# Gallus gallus LYSMD2 Uncharacterized protein

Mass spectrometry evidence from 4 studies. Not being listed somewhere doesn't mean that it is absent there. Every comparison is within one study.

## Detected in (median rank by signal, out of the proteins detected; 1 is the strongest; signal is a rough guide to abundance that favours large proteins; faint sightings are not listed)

• brain; rank 2000 of 6300 (1 study)
• midbrain; rank 2800 of 5800 (1 study)
• DT40 cells; rank 3400 of 6100 (1 study)
• liver; rank 3600 of 5300 (1 study)